# PG 40:6

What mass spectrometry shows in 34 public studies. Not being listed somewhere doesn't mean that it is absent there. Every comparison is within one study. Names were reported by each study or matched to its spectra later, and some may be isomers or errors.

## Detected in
• liver (Mus musculus): 5 studies
• retina (Mus musculus): 3 studies
• sciatic nerve (Mus musculus): 3 studies
• Huh-7 Lok cells (Homo sapiens): 2 studies
• kidney (Mus musculus): 2 studies
• skeletal muscle (Mus musculus): 2 studies
• heart (Mus musculus): 2 studies
• cultured cells (Trypanosoma brucei brucei): 2 studies
• skeletal muscle (Danio rerio): 1 study
• blood plasma (Homo sapiens): 1 study
• Huh7 cells (Homo sapiens): 1 study
• GSC 8-11 cells (Homo sapiens): 1 study
• BT-549 cells (Homo sapiens): 1 study
• prostate (Homo sapiens): 1 study
• hepatocytes (Homo sapiens): 1 study
• brain organoids (Homo sapiens): 1 study
• Hep3B cells (Homo sapiens): 1 study
• brain (Mus musculus): 1 study
• blood plasma (Mus musculus): 1 study
• dorsal root ganglion (Mus musculus): 1 study
• epididymal adipose tissue (Mus musculus): 1 study
• cerebral cortex (Mus musculus): 1 study
• RAW264.7 cells (Mus musculus): 1 study
• CH12 cells (Mus musculus): 1 study
• Neuro2A cells (Mus musculus): 1 study
• distal colon (Rattus norvegicus): 1 study
• colon (Rattus norvegicus): 1 study
• intestinal neoplasm (Rattus norvegicus): 1 study

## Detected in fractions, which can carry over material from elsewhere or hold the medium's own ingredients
• RAW264.7 cells, dense microsomes (Mus musculus): 1 study
• RAW264.7 cells, mitochondria (Mus musculus): 1 study
• RAW264.7 cells, nucleus (Mus musculus): 1 study
• RAW264.7 cells, plasma membrane (Mus musculus): 1 study
• gastrocnemius muscle, mitochondria (Rattus norvegicus): 1 study

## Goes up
• CHCHD10 S55L mutant vs wild type, both on control diet — heart of 75-day-old mice — 1.6x (n=8)
• aged (112 weeks) vs young (8 weeks) — liver of male C57BL/6J mice — 1.6x (n=5)
• aged (112 weeks) vs young (8 weeks) — femoral muscle of male C57BL/6J mice — 4.4x (n=5)

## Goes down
• fish oil vs control — colon of rats — 3.3x (n=3)
• fish oil vs no fish oil, without tumor — distal colon of rats — 2.7x (n=3)
• fish oil vs no fish oil, with tumor — distal colon of rats — 3.9x (n=3)
• R92W-TnT mutant vs control — hearts of mice — 2.3x (n=8)
• high fat diet vs control diet, in CHCHD10 S55L heterozygous mice — heart of 75-day-old mice — 1.9x (n=8)
• high fat diet vs control diet, in wild-type mice — heart of 75-day-old mice — 1.9x (n=8)